Proteins in the crude membrane fraction of human HBMEC/ciβ brain endothelial cells (rows 1–195 of 2347)

HBMEC/ciβ is a conditionally immortalized human brain microvascular endothelial cell line used to model the blood-brain barrier. A crude membrane fraction collects all pelleted membranes, including ER, mitochondria and plasma membrane.

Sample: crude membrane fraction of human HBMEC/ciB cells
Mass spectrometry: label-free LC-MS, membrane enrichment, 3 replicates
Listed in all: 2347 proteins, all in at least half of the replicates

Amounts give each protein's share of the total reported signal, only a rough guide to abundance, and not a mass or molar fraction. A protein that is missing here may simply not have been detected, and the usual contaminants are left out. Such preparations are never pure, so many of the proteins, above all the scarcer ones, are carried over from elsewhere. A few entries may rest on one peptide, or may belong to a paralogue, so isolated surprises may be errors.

Rank	Gene	Name	Share (ppm)	Known location
1	ANXA2	Annexin A2	59000	secreted and extracellular space
2	AHNAK	Neuroblast differentiation-associated protein AHNAK	20000	nucleus
3	ATP5F1A	ATP synthase F(1) complex subunit alpha, mitochondrial	17000	mitochondrion and cell membrane
4	ATP5F1B	ATP synthase F(1) complex subunit beta, mitochondrial	15000	mitochondrion
5	HSPD1	60 kDa heat shock protein, mitochondrial	15000	mitochondrion
6	PDIA3	Protein disulfide-isomerase A3	12000	endoplasmic reticulum and melanosome
7	VIM	Vimentin	11000	cytoplasm and cytoskeleton
8	HSPA5	Endoplasmic reticulum chaperone BiP	11000	endoplasmic reticulum and melanosome
9	ANXA1	Annexin A1	11000	nucleus and cytoplasm
10	ANXA5	Annexin A5	10000	
11	LGALS1	Galectin-1	9600	secreted and extracellular space
12	CANX	Calnexin	9000	endoplasmic reticulum and mitochondrion
13	HSP90B1	Endoplasmin	8900	endoplasmic reticulum and sarcoplasmic reticulum lumen
14	EEF1A1	Elongation factor 1-alpha 1	8700	cytoplasm and nucleus
15	MDH2	Malate dehydrogenase, mitochondrial	7900	mitochondrion
16	RPN1	Dolichyl-diphosphooligosaccharide--protein glycosyltransferase subunit 1	7800	endoplasmic reticulum and melanosome
17	MCAM	Cell surface glycoprotein MUC18	7600	membrane
18	VDAC1	Non-selective voltage-gated ion channel VDAC1	7200	mitochondrion and cell membrane
19	VDAC2	Non-selective voltage-gated ion channel VDAC2	7100	mitochondrion and membrane
20	HSPA9	Stress-70 protein, mitochondrial	7100	mitochondrion and nucleus
21	PSAP	Prosaposin	7000	lysosome and secreted
22	CALR	Calreticulin	6700	endoplasmic reticulum and cytoplasm
23	MYH9	Myosin-9	6600	cytoplasm and cytoskeleton
24	GAPDH	Glyceraldehyde-3-phosphate dehydrogenase	6500	cytoplasm and cytosol
25	P4HB	Protein disulfide-isomerase	6400	endoplasmic reticulum and melanosome
26	RAB7A	Ras-related protein Rab-7a	6300	cytoplasmic vesicle and phagosome membrane
27	PDIA6	Protein disulfide-isomerase A6	6000	endoplasmic reticulum and cell membrane
28	CKAP4	Cytoskeleton-associated protein 4	5900	endoplasmic reticulum and cell membrane
29	ICAM1	Intercellular adhesion molecule 1	5800	membrane
30	PECAM1	Platelet endothelial cell adhesion molecule	5600	cell membrane and membrane raft
31	CLTC	Clathrin heavy chain 1	5500	cytoplasmic vesicle membrane and membrane
32	PKM	Pyruvate kinase PKM	5300	cytoplasm and nucleus
33	HSPE1	10 kDa heat shock protein, mitochondrial	5000	mitochondrion
34	TXNDC5	Thioredoxin domain-containing protein 5	4800	endoplasmic reticulum
35	GANAB	Neutral alpha-glucosidase AB	4700	endoplasmic reticulum and Golgi
36	ALDOA	Fructose-bisphosphate aldolase A	4700	cytoplasm and myofibril
37	ITGB1	Integrin beta-1	4400	cell membrane and cell projection
38	EEF2	Elongation factor 2	4200	cytoplasm and nucleus
39	ENO1	Alpha-enolase	4200	cytoplasm and cell membrane
40	VCP	Transitional endoplasmic reticulum ATPase	4100	cytoplasm and cytosol
41	LRRC59	Leucine-rich repeat-containing protein 59	4100	microsome membrane and endoplasmic reticulum
42	PPIB	Peptidyl-prolyl cis-trans isomerase B	4000	virion and endoplasmic reticulum
43	RPN2	Dolichyl-diphosphooligosaccharide--protein glycosyltransferase subunit 2	3800	endoplasmic reticulum
44	ANXA6	Annexin A6	3800	cytoplasm and melanosome
45	RTN4	Reticulon-4	3700	endoplasmic reticulum and cell membrane
46	MYO1C	Unconventional myosin-Ic	3700	cytoplasm and nucleus
47	CALM3	Calmodulin-3	3600	cytoplasm and cytoskeleton
48	MYOF	Myoferlin	3600	cell membrane and nucleus
49	FLNB	Filamin-B	3600	cytoplasm and cell cortex
50	TUFM	Elongation factor Tu, mitochondrial	3600	mitochondrion
51	HSPA8	Heat shock cognate 71 kDa protein	3500	cytoplasm and melanosome
52	HADHA	Trifunctional enzyme subunit alpha, mitochondrial	3500	mitochondrion
53	S100A10	Protein S100-A10	3500	
54	MSN	Moesin	3400	cell membrane and cytoplasm
55	CD59	CD59 glycoprotein	3400	cell membrane and secreted
56	ATP1A1	Sodium/potassium-transporting ATPase subunit alpha-1	3400	cell membrane and basolateral cell membrane
57	PHB2	Prohibitin-2	3300	mitochondrion and cytoplasm
58	FLNA	Filamin-A	3300	cytoplasm and cell cortex
59	SLC25A3	Solute carrier family 25 member 3	3300	mitochondrion
60	PHB1	Prohibitin 1	3200	mitochondrion and nucleus
61	ITGA5	Integrin alpha-5	3100	cell membrane and cell junction
62	SPTAN1	Spectrin alpha chain, non-erythrocytic 1	3100	cytoplasm and cytoskeleton
63	ESYT1	Extended synaptotagmin-1	3000	endoplasmic reticulum and cell membrane
64	PPIA	Peptidyl-prolyl cis-trans isomerase A	3000	cytoplasm and secreted
65	PRDX3	Thioredoxin-dependent peroxide reductase, mitochondrial	3000	mitochondrion and cytoplasm
66	GLUD1	Glutamate dehydrogenase 1, mitochondrial	2900	mitochondrion and endoplasmic reticulum
67	ANPEP	Aminopeptidase N	2900	cell membrane
68	CS	Citrate synthase, mitochondrial	2900	mitochondrion
69	CTSD	Cathepsin D	2900	lysosome and melanosome
70	DDOST	Dolichyl-diphosphooligosaccharide--protein glycosyltransferase 48 kDa subunit	2900	endoplasmic reticulum
71	ATP2A2	Sarcoplasmic/endoplasmic reticulum calcium ATPase 2	2800	endoplasmic reticulum and sarcoplasmic reticulum membrane
72	CAV1	Caveolin-1	2700	Golgi and cell membrane
73	SLC25A5	ADP/ATP translocase 2	2700	mitochondrion and membrane
74	GNAI2	Guanine nucleotide-binding protein G(i) subunit alpha-2	2700	cytoplasm and cytoskeleton
75	HADHB	Trifunctional enzyme subunit beta, mitochondrial	2600	mitochondrion and endoplasmic reticulum
76	HK1	Hexokinase-1	2500	mitochondrion and cytoplasm
77	VAT1	Synaptic vesicle membrane protein VAT-1 homolog	2500	cytoplasm and mitochondrion
78	GOT2	Aspartate aminotransferase, mitochondrial	2500	mitochondrion and cell membrane
79	IQGAP1	Ras GTPase-activating-like protein IQGAP1	2500	cell membrane and nucleus
80	IMMT	MICOS complex subunit MIC60	2500	mitochondrion
81	LRPPRC	Leucine-rich PPR motif-containing protein, mitochondrial	2400	mitochondrion and nucleus
82	LAMP1	Lysosome-associated membrane glycoprotein 1	2400	lysosome and endosome membrane
83	RPS27A	Ubiquitin-ribosomal protein eS31 fusion protein	2400	cytoplasm and nucleus
84	ENG	Endoglin	2400	cell membrane
85	CD9	CD9 antigen	2400	cell membrane and membrane
86	HSP90AB1	Heat shock protein HSP 90-beta	2300	cytoplasm and melanosome
87	TUBB	Tubulin beta chain	2300	cytoplasm and cytoskeleton
88	PDIA4	Protein disulfide-isomerase A4	2300	endoplasmic reticulum and melanosome
89	RCN1	Reticulocalbin-1	2300	endoplasmic reticulum
90	SPTBN1	Spectrin beta chain, non-erythrocytic 1	2300	cytoplasm and cytoskeleton
91	PFN1	Profilin-1	2300	cytoplasm and cytoskeleton
92	ACTN4	Alpha-actinin-4	2200	nucleus and cytoplasm
93	LDHA	L-lactate dehydrogenase A chain	2200	cytoplasm
94	ATP5F1C	ATP synthase F(1) complex subunit gamma, mitochondrial	2100	mitochondrion
95	HSD17B4	Peroxisomal multifunctional enzyme type 2	2100	peroxisome
96	RPLP2	Large ribosomal subunit protein P2	2100	
97	SERPINH1	Serpin H1	2000	endoplasmic reticulum
98	HSPB1	Heat shock protein beta-1	2000	cytoplasm and nucleus
99	C1QBP	Complement component 1 Q subcomponent-binding protein, mitochondrial	2000	mitochondrion and nucleus
100	AP2A1	AP-2 complex subunit alpha-1	2000	cell membrane and membrane
101	CTSB	Cathepsin B	2000	lysosome and melanosome
102	PRDX1	Peroxiredoxin-1	2000	cytoplasm and melanosome
103	RPLP0	Large ribosomal subunit protein uL10	2000	nucleus and cytoplasm
104	CFL1	Cofilin-1	1900	nucleus and cytoplasm
105	CYB5R3	NADH-cytochrome b5 reductase 3	1900	endoplasmic reticulum and mitochondrion
106	B2M	Beta-2-microglobulin	1900	secreted and cell surface
107	DYSF	Dysferlin	1900	cell membrane and sarcolemma
108	RPL4	Large ribosomal subunit protein uL4	1900	cytoplasm
109	CTNNA1	Catenin alpha-1	1800	cytoplasm and cytoskeleton
110	ATP5PO	ATP synthase peripheral stalk subunit OSCP, mitochondrial	1800	mitochondrion
111	VDAC3	Non-selective voltage-gated ion channel VDAC3	1800	mitochondrion and membrane
112	IGF2R	Cation-independent mannose-6-phosphate receptor	1800	Golgi and endosome membrane
113	RPL7	Large ribosomal subunit protein uL30	1800	cytoplasm
114	SSBP1	Single-stranded DNA-binding protein, mitochondrial	1700	mitochondrion
115	HSD17B12	Very-long-chain 3-oxoacyl-CoA reductase	1700	endoplasmic reticulum
116	SLC25A24	Mitochondrial adenyl nucleotide antiporter SLC25A24	1700	mitochondrion
117	CTNND1	Catenin delta-1	1700	cell junction and adherens junction
118	ATL3	Atlastin-3	1700	endoplasmic reticulum
119	TPI1	Triosephosphate isomerase	1700	cytoplasm
120	PRKCSH	Glucosidase 2 subunit beta	1600	endoplasmic reticulum
121	MARCKS	Myristoylated alanine-rich C-kinase substrate	1600	cell membrane and cytoplasm
122	RAB2A	Ras-related protein Rab-2A	1600	endoplasmic reticulum and melanosome
123	NCL	Nucleolin	1600	nucleus and nucleolus
124	RPL6	Large ribosomal subunit protein eL6	1600	cytoplasm and cytosol
125	CALU	Calumenin	1600	endoplasmic reticulum and Golgi
126	SCARB2	Lysosome membrane protein 2	1600	lysosome
127	TGM2	Protein-glutamine gamma-glutamyltransferase 2	1600	cytoplasm and cytosol
128	SHMT2	Serine hydroxymethyltransferase, mitochondrial	1500	mitochondrion and cytoplasm
129	BSG	Basigin	1500	melanosome and cell membrane
130	ACADVL	Very long-chain specific acyl-CoA dehydrogenase, mitochondrial	1500	mitochondrion
131	FLOT2	Flotillin-2	1500	cell membrane and membrane
132	COX5A	Cytochrome c oxidase subunit 5A, mitochondrial	1500	mitochondrion
133	ECI2	Enoyl-CoA delta isomerase 2	1400	mitochondrion and peroxisome
134	PLEC	Plectin	1400	cytoplasm and cytoskeleton
135	FLOT1	Flotillin-1	1400	cell membrane and endosome
136	S100A11	Protein S100-A11	1400	cytoplasm and nucleus
137	TLN1	Talin-1	1400	cell projection and ruffle membrane
138	SND1	Staphylococcal nuclease domain-containing protein 1	1400	cytoplasm and nucleus
139	S100A6	Protein S100-A6	1400	nucleus and cytoplasm
140	NT5E	5'-nucleotidase	1400	cell membrane
141	YWHAZ	14-3-3 protein zeta/delta	1400	cytoplasm and melanosome
142	ALDH2	Aldehyde dehydrogenase, mitochondrial	1400	mitochondrion
143	RPL7A	Large ribosomal subunit protein eL8	1400	cytoplasm
144	RPL12	Large ribosomal subunit protein uL11	1400	cytoplasm
145	PLXND1	Plexin-D1	1400	cell membrane and cell projection
146	NOMO3	BOS complex subunit NOMO3	1400	endoplasmic reticulum
147	CDC42	Cell division control protein 42 homolog	1400	cell membrane and cytoplasm
148	PRKDC	DNA-dependent protein kinase catalytic subunit	1300	nucleus and nucleolus
149	CAVIN1	Caveolae-associated protein 1	1300	membrane and caveola
150	MOGS	Mannosyl-oligosaccharide glucosidase	1300	endoplasmic reticulum
151	LDHB	L-lactate dehydrogenase B chain	1300	cytoplasm and mitochondrion
152	SCP2	Sterol carrier protein 2	1300	peroxisome and cytoplasm
153	ACTB	Actin, cytoplasmic 1	1300	cytoplasm and cytoskeleton
154	HYOU1	Hypoxia up-regulated protein 1	1300	endoplasmic reticulum
155	RPL13A	Large ribosomal subunit protein uL13	1300	cytoplasm
156	SEC61A1	Protein transport protein Sec61 subunit alpha isoform 1	1200	endoplasmic reticulum
157	RPLP1	Large ribosomal subunit protein P1	1200	
158	RPSA	Small ribosomal subunit protein uS2	1200	cell membrane and cytoplasm
159	EIF5A	Eukaryotic translation initiation factor 5A-1	1200	cytoplasm and nucleus
160	TMEM109	Voltage-gated monoatomic cation channel TMEM109	1200	nucleus and endoplasmic reticulum
161	ATP5PB	ATP synthase peripheral stalk subunit b, mitochondrial	1200	mitochondrion
162	STOM	Stomatin	1200	cell membrane and cytoplasm
163	PITRM1	Presequence protease, mitochondrial	1200	mitochondrion
164	NPM1	Nucleophosmin	1200	nucleus and nucleolus
165	MYO1B	Unconventional myosin-Ib	1200	
166	UQCRC1	Cytochrome b-c1 complex subunit 1, mitochondrial	1100	mitochondrion
167	TFRC	Transferrin receptor protein 1	1100	cell membrane and melanosome
168	NSF	Vesicle-fusing ATPase	1100	cytoplasm
169	ATP5PD	ATP synthase peripheral stalk subunit d, mitochondrial	1100	mitochondrion
170	COX4I1	Cytochrome c oxidase subunit 4 isoform 1, mitochondrial	1100	mitochondrion
171	HLA-A	HLA class I histocompatibility antigen, A alpha chain	1100	cell membrane and endoplasmic reticulum
172	HEXB	Beta-hexosaminidase subunit beta	1100	lysosome and cytoplasmic vesicle
173	MTCH2	Mitochondrial carrier homolog 2	1100	mitochondrion
174	DYNC1H1	Cytoplasmic dynein 1 heavy chain 1	1100	cytoplasm and cytoskeleton
175	RPS3	Small ribosomal subunit protein uS3	1100	cytoplasm and nucleus
176	IFITM3	Interferon-induced transmembrane protein 3	1100	cell membrane and late endosome membrane
177	ANXA11	Annexin A11	1100	cytoplasm and melanosome
178	RPS8	Small ribosomal subunit protein eS8	1100	cytoplasm and membrane
179	GNB2	Guanine nucleotide-binding protein G(I)/G(S)/G(T) subunit beta-2	1100	cytoplasm and perinuclear region
180	ICAM2	Intercellular adhesion molecule 2	1100	membrane and cell projection
181	H1-2	Histone H1.2	1100	nucleus and chromosome
182	RACK1	Small ribosomal subunit protein RACK1	1100	cell membrane and cytoplasm
183	ACAT1	Acetyl-CoA acetyltransferase, mitochondrial	1100	mitochondrion
184	CD109	CD109 antigen	1100	cell membrane
185	ITGA2	Integrin alpha-2	1100	membrane
186	SQOR	Sulfide:quinone oxidoreductase, mitochondrial	1100	mitochondrion
187	GNB1	Guanine nucleotide-binding protein G(I)/G(S)/G(T) subunit beta-1	1100	
188	ACO2	Aconitate hydratase, mitochondrial	1100	mitochondrion
189	ECHS1	Enoyl-CoA hydratase, mitochondrial	1100	mitochondrion
190	GLG1	Golgi apparatus protein 1	1100	Golgi and cytoplasm
191	MX1	Interferon-induced GTP-binding protein Mx1	1000	cytoplasm and endoplasmic reticulum
192	SFXN3	Sideroflexin-3	1000	mitochondrion
193	PRXL2A	Peroxiredoxin-like 2A	1000	cytoplasm and secreted
194	HSD17B10	3-hydroxyacyl-CoA dehydrogenase type-2	1000	mitochondrion
195	RPL14	Large ribosomal subunit protein eL14	1000	cytoplasm

Alongside mitochondrial and ER proteins typical of total membranes, endothelial surface markers MCAM and PECAM1 are among the most abundant proteins.